## Rattus norvegicus Pcdhgb6 (Protein Pcdhgb6) [D4ACU3]

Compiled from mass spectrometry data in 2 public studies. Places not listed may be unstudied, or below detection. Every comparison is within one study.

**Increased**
* NHE6 knockout vs wild type, in hippocampus of 8.5-month-old male rats: 1.3× (n=7)

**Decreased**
* 3 days of differentiation vs undifferentiated myoblasts, in membrane-enriched fraction of rat L6 myoblast cell line differentiated into myotubes: 1.9× (n=3)
* 7-day myotubes vs undifferentiated myoblasts, in membrane-enriched fraction of rat L6 myoblast cell line differentiated into myotubes: 3.3× (n=3)